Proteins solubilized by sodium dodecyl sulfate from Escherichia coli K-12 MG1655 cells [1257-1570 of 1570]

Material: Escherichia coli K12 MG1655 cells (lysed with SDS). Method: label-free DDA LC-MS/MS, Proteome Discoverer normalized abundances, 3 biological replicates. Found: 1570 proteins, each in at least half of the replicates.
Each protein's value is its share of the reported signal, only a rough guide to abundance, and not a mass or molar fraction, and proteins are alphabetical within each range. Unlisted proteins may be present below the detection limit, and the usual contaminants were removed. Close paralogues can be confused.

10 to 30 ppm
- aas Bifunctional protein Aas
- aer Aerotaxis receptor
- aroC Chorismate synthase
- asmA Protein AsmA
- cca Multifunctional CCA protein
- ccmE Cytochrome c-type biogenesis protein CcmE
- clsA Cardiolipin synthase A
- codA Cytosine deaminase
- cpxA Sensor histidine kinase CpxA
- cueO Multicopper oxidase CueO
- curA NADPH-dependent curcumin reductase
- cutC_1 Copper homeostasis protein cutC homolog
- cydD Glutathione/L-cysteine transport system ATP-binding/permease protein CydD
- cysG Siroheme synthase
- dacB D-alanyl-D-alanine carboxypeptidase DacB
- dcuR Two-component response regulator
- dhbA 2,3-dihydro-2,3-dihydroxybenzoate dehydrogenase
- dicA HTH-type transcriptional regulator DicA
- dtd D-aminoacyl-tRNA deacylase
- entF Enterobactin synthase component F
- exoX Exodeoxyribonuclease 10
- fimC Chaperone protein FimC
- flhE Flagellar protein FlhE
- ftsQ Cell division protein FtsQ
- fucR L-fucose operon activator
- fucU L-fucose mutarotase
- gcvH Glycine cleavage system H protein
- glnP Glutamine transport system permease protein GlnP
- gph Phosphoglycolate phosphatase
- greB Transcription elongation factor GreB
- gsiB Glutathione-binding protein GsiB
- gudD Glucarate dehydratase
- hdfR LysR-family transcriptional regulator (H-NS-dependent flhD regulator)
- hisC Histidinol-phosphate aminotransferase
- hsdS Type I restriction enzyme EcoKI specificity subunit
- hybE Hydrogenase-2 operon protein HybE
- ilvC_4 Ketol-acid reductoisomerase (NADP(+))
- intA Prophage integrase IntA
- ispE 4-diphosphocytidyl-2-C-methyl-D-erythritol kinase
- lapA Lipopolysaccharide assembly protein A
- loiP Metalloprotease LoiP
- lrhA Probable HTH-type transcriptional regulator LrhA
- matP Macrodomain Ter protein
- menD 2-succinyl-5-enolpyruvyl-6-hydroxy-3-cyclohexene-1-carboxylate synthase
- mlaE Intermembrane phospholipid transport system permease protein MlaE
- moaE Molybdopterin synthase catalytic subunit
- mrdA Peptidoglycan D,D-transpeptidase MrdA
- nadR_2 Transcriptional regulator
- NCTC9073_03860 Putative outer membrane protein assembly factor
- nhaB Na(+)/H(+) antiporter NhaB
- nlpE Lipoprotein NlpE
- nuoN_2 NADH-quinone oxidoreductase subunit N
- pdeH Cyclic di-GMP phosphodiesterase PdeH
- plsC 1-acyl-sn-glycerol-3-phosphate acyltransferase
- ratA Ribosome association toxin RatA
- ravA Regulatory ATPase RavA
- rcnB Periplasmic modulator of Ni and Co efflux
- rpoE RNA polymerase sigma factor
- srlA PTS system glucitol/sorbitol-specific EIIC component
- sseB Protein SseB
- thiB Thiamine-binding periplasmic protein
- tonB Protein TonB
- topB DNA topoisomerase 3
- tsaC Threonylcarbamoyl-AMP synthase
- waaQ Lipopolysaccharide heptosyltransferase 3
- waaU Putative lipopolysaccharide heptosyltransferase 4
- waaZ Probable 3-deoxy-manno-octulosonic acid transferase
- wecF TDP-N-acetylfucosamine:lipid II N-acetylfucosaminyltransferase
- wecG UDP-N-acetyl-D-mannosaminuronic acid transferase
- xseA Exodeoxyribonuclease 7 large subunit
- yagE Putative 2-dehydro-3-deoxy-D-gluconate aldolase YagE
- yceF 7-methyl-GTP pyrophosphatase
- ycgM Oxaloacetate tautomerase YcgM
- ycjF UPF0283 membrane protein YcjF
- ydcF Protein YdcF
- ydiY Uncharacterized protein YdiY
- yfcH Epimerase family protein YfcH
- yfdI Uncharacterized protein YfdI
- yffB Protein YffB
- ygeR Uncharacterized lipoprotein YgeR
- ygjR Uncharacterized oxidoreductase YgjR
- yjbJ UPF0337 protein YjbJ
- yjbR Uncharacterized protein YjbR
- yjeI Uncharacterized protein YjeI
- yjjX Inosine/xanthosine triphosphatase
- ykgF Uncharacterized electron transport protein YkgF
- yobA Protein YobA
- yqaB Fructose-1-phosphate phosphatase YqaB
- yqjH NADPH-dependent ferric-chelate reductase

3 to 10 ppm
- acpS_1 Holo-[acyl-carrier-protein] synthase
- acs Acetyl-coenzyme A synthetase
- ade Adenine deaminase
- adiC Arginine/agmatine antiporter
- aidB Putative acyl-CoA dehydrogenase AidB
- alr Alanine racemase, biosynthetic
- anmK_1 Anhydro-N-acetylmuramic acid kinase
- argD Acetylornithine/succinyldiaminopimelate aminotransferase
- argE_2 Acetylornithine deacetylase
- argH Argininosuccinate lyase
- argR Arginine repressor
- argT Lysine/arginine/ornithine-binding periplasmic protein
- atoC Regulatory protein AtoC
- baeR Transcriptional regulatory protein BaeR
- carA Carbamoyl phosphate synthase small chain
- cheY Chemotaxis protein CheY
- cpdA 3',5'-cyclic adenosine monophosphate phosphodiesterase CpdA
- csqR HTH-type transcriptional repressor CsqR
- cusR Transcriptional regulatory protein CusR
- cysJ Sulfite reductase [NADPH] flavoprotein alpha-component
- cysM Cysteine synthase B
- cysP Thiosulfate-binding protein
- cysZ Sulfate transporter CysZ
- dcm_3 Cytosine-specific methyltransferase
- deoR Deoxyribose operon repressor
- djlA Co-chaperone protein DjlA
- dmsD Tat proofreading chaperone DmsD
- dnaE DNA polymerase III subunit alpha
- dnaG DNA primase
- dnaQ_1 DNA-directed DNA polymerase
- ebgR Ebg operon repressor
- efeO Iron uptake system component EfeO
- EIMP300_66920 ABC transmembrane type-1 domain-containing protein
- EIMP300_80540 Pyruvate dehydrogenase complex repressor
- elaA Protein ElaA
- emtA peptidoglycan lytic exotransglycosylase
- erfK Probable L,D-transpeptidase ErfK/SrfK
- fecE Iron(III) dicitrate transport system, ATP-binding protein
- fepA Ferrienterobactin receptor
- fepB Ferric enterobactin-binding periplasmic protein FepB
- flgA Flagella basal body P-ring formation protein FlgA
- flgM Negative regulator of flagellin synthesis
- folB Dihydroneopterin aldolase
- fpr Flavodoxin/ferredoxin--NADP reductase
- frmR Transcriptional repressor FrmR
- ftsI Peptidoglycan D,D-transpeptidase FtsI
- FTV92_06190 DUF465 domain-containing protein
- gcvA Glycine cleavage system transcriptional activator
- ggaR HTH-type transcriptional regulator GgaR
- glgX Glycogen debranching enzyme
- glnD Bifunctional uridylyltransferase/uridylyl-removing enzyme
- glnE Bifunctional glutamine synthetase adenylyltransferase/adenylyl-removing enzyme
- gluQ Glutamyl-Q tRNA(Asp) synthetase
- glxK Glycerate kinase
- hisD Histidinol dehydrogenase
- hisH Imidazole glycerol phosphate synthase subunit HisH
- htrL Protein HtrL
- hypD Hydrogenase isoenzymes formation protein
- iaaA Isoaspartyl peptidase
- ilvD_3 Dihydroxy-acid dehydratase
- ispD 2-C-methyl-D-erythritol 4-phosphate cytidylyltransferase
- ivy Inhibitor of vertebrate lysozyme
- kch Voltage-gated potassium channel Kch
- lacZ Beta-galactosidase
- lpxB Lipid-A-disaccharide synthase
- lpxC UDP-3-O-acyl-N-acetylglucosamine deacetylase
- malZ_2 Maltodextrin glucosidase
- mdtF Multidrug resistance protein MdtF
- menC o-succinylbenzoate synthase
- metC Cystathionine beta-lyase MetC
- metE 5-methyltetrahydropteroyltriglutamate--homocysteine methyltransferase
- metI_2 D-methionine transport system permease protein MetI
- miaA tRNA dimethylallyltransferase
- mngR Mannosyl-D-glycerate transport/metabolism system repressor MngR
- moaD Molybdopterin synthase sulfur carrier subunit
- modC Molybdenum import ATP-binding protein ModC
- mqsA Antitoxin MqsA
- mraY_3 Phospho-N-acetylmuramoyl-pentapeptide-transferase
- murB UDP-N-acetylenolpyruvoylglucosamine reductase
- mutL DNA mismatch repair protein MutL
- narJ_1 Respiratory nitrate reductase 1 subunit delta
- NCTC8500_04476 Putative carbon-nitrogen hydrolase
- nfo Endonuclease 4
- nnr Bifunctional NAD(P)H-hydrate repair enzyme Nnr
- nudK GDP-mannose pyrophosphatase
- pdxA 4-hydroxythreonine-4-phosphate dehydrogenase
- pgpC Phosphatidylglycerophosphatase C
- prkB Probable phosphoribulokinase
- purF Amidophosphoribosyltransferase
- putP Sodium/proline symporter
- pxpC 5-oxoprolinase subunit C
- rarA_2 Putative ATPase
- rbn Ribonuclease BN
- recJ Single-stranded-DNA-specific exonuclease RecJ
- recR Recombination protein RecR
- rep ATP-dependent DNA helicase Rep
- rfaH Transcription antitermination protein RfaH
- rffH Glucose-1-phosphate thymidylyltransferase 2
- rimJ [ribosomal protein S5]-alanine N-acetyltransferase
- rlhA 23S rRNA 5-hydroxycytidine C2501 synthase
- rluA Dual-specificity RNA pseudouridine synthase RluA
- rmf Ribosome modulation factor
- rpoS RNA polymerase sigma factor RpoS
- rspR HTH-type transcriptional repressor RspR
- ruvB Holliday junction branch migration complex subunit RuvB
- sapA Probable ABC transporter periplasmic-binding protein SapA
- sapF_1 Peptide ABC transporter ATP-binding protein
- sodC_1 Superoxide dismutase
- speC Constitutive ornithine decarboxylase
- spy Periplasmic chaperone Spy
- srkA Stress response kinase A
- srlR_2 Glucitol operon repressor
- sspB Stringent starvation protein B
- sufB Iron-sulfur cluster assembly protein SufB
- sufD Iron-sulfur cluster assembly protein SufD
- sufS Cysteine desulfurase
- surE 5'/3'-nucleotidase SurE
- tabA Toxin-antitoxin biofilm protein TabA
- tcyN L-cystine transport system ATP-binding protein TcyN
- thiL_1 Thiamine-monophosphate kinase
- tsx Nucleoside-specific channel-forming protein Tsx
- tus DNA replication terminus site-binding protein
- tyrA_2 Bifunctional chorismate mutase T and prephenate dehydrogenase
- W1ESV8 23S rRNA (Uracil-5-)-methyltransferase RumA
- W1EZR8 corrinoid adenosyltransferase
- W1F2V7 Cytochrome O ubiquinol oxidase subunit I
- W1F3F7 Uncharacterized protein YidR
- W1F652 YbbM seven transmembrane helix protein
- waaA 3-deoxy-D-manno-octulosonic acid transferase
- waaG Lipopolysaccharide glucosyltransferase WaaG
- waaP Lipopolysaccharide core heptose(I) kinase WaaP
- waaY Lipopolysaccharide core heptose(II) kinase WaaY
- xthA Exodeoxyribonuclease III
- yahO_1 Protein
- ybaL Putative cation/proton antiporter YbaL
- ybdG Mechanosensing system component YbdG
- ybfF Esterase YbfF
- ybhF_1 Putative type I secretion system, ATP-binding protein
- ybiV Sugar phosphatase YbiV
- ybjD Uncharacterized protein YbjD
- ybjI 5-amino-6-(5-phospho-D-ribitylamino)uracil phosphatase YbjI
- ycaC Probable hydrolase YcaC
- yccJ Uncharacterized protein YccJ
- yccU_1 Putative acyl-CoA synthetase
- yceB Uncharacterized lipoprotein YceB
- yceG Endolytic murein transglycosylase
- ycgL Protein YcgL
- ydgJ Uncharacterized oxidoreductase YdgJ
- ydhR Putative monooxygenase YdhR
- ydiJ D-2-hydroxyglutarate dehydrogenase
- ydjB_1 nicotinamidase
- yebG Uncharacterized protein YebG
- yehS Conserved protein, DUF1456 family
- yeiE Uncharacterized HTH-type transcriptional regulator YeiE
- yejM Inner membrane protein YejM
- yfaZ Outer membrane protein YfaZ
- yfeC Uncharacterized protein YfeC
- yfjD_1 CBS/transporter associated domain protein
- ygbI Uncharacterized HTH-type transcriptional regulator YgbI
- yghA Uncharacterized oxidoreductase YghA
- ygiS Probable deoxycholate-binding periplasmic protein YgiS
- yhbO Protein/nucleic acid deglycase 2
- yhdE dTTP/UTP pyrophosphatase
- yhjD_1 tRNA-processing ribonuclease
- yibF Uncharacterized GST-like protein YibF
- yieP Uncharacterized HTH-type transcriptional regulator YieP
- yihD Protein YihD
- yjaG Uncharacterized protein YjaG
- yjdJ Uncharacterized protein YjdJ
- yjgM Uncharacterized N-acetyltransferase YjgM
- ylaC Inner membrane protein YlaC
- ymdB O-acetyl-ADP-ribose deacetylase
- yoaE_2 Membrane protein
- ypeA Acetyltransferase YpeA
- yqjC Protein YqjC
- yqjG_2 Putative transferase
- ytfB Cell envelope opacity-associated protein
- ytfG_1 NAD(P)H:quinone oxidoreductase
- ytfJ Uncharacterized protein YtfJ
- zapE Cell division protein ZapE
- zntB Zinc transport protein ZntB
- zur Zinc uptake regulation protein

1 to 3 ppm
- amiD N-acetylmuramoyl-L-alanine amidase AmiD
- argI Ornithine carbamoyltransferase subunit I
- bioH Pimeloyl-[acyl-carrier protein] methyl ester esterase
- cysN_2 sulfate adenylyltransferase
- fadD Long-chain-fatty-acid--CoA ligase
- fdhD Sulfur carrier protein FdhD
- frlR Probable fructoselysine utilization operon transcriptional repressor
- gabT_1 4-aminobutyrate aminotransferase
- galR_2 Galactose operon repressor
- ggt Glutathione hydrolase proenzyme
- ilvB Acetolactate synthase isozyme 1 large subunit
- lnt_1 Apolipoprotein N-acyltransferase
- mlc_3 Transcriptional regulator
- mltB Murein hydrolase B
- modF_1 Putative molybdenum transport ATP-binding protein (Photorepair protein PhrA)
- mscM Miniconductance mechanosensitive channel MscM
- nrdG Anaerobic ribonucleoside-triphosphate reductase-activating protein
- nudC NAD-capped RNA hydrolase NudC
- pabB Aminodeoxychorismate synthase component 1
- phoU Phosphate-specific transport system accessory protein PhoU
- plsX Phosphate acyltransferase
- pxpA 5-oxoprolinase subunit A
- rnhB Ribonuclease
- rnlA mRNA endoribonuclease toxin LS
- rsmF Ribosomal RNA small subunit methyltransferase F
- tatA Sec-independent protein translocase protein TatA
- truC tRNA pseudouridine synthase C
- ubiB Probable protein kinase UbiB
- ubiU Ubiquinone biosynthesis protein UbiU
- xerC_2 Tyrosine recombinase
- ybfE Uncharacterized protein YbfE
- ycbB_1 Putative peptidoglycan binding domain-containing protein
- ycjG Dipeptide epimerase
- yegD Uncharacterized chaperone protein YegD
- yfbR 5'-deoxynucleotidase YfbR
- yibP_1 Membrane protein YibP
- yrfF_2 Membrane protein IgaA
- ytfE Iron-sulfur cluster repair protein YtfE

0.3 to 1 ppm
- BK292_27765 Transcriptional regulator
- cysI Sulfite reductase [NADPH] hemoprotein beta-component
- nlpI_1 Lipoprotein NlpI
- sbcC Nuclease SbcCD subunit C
- ytfL_1 Polyamine export protein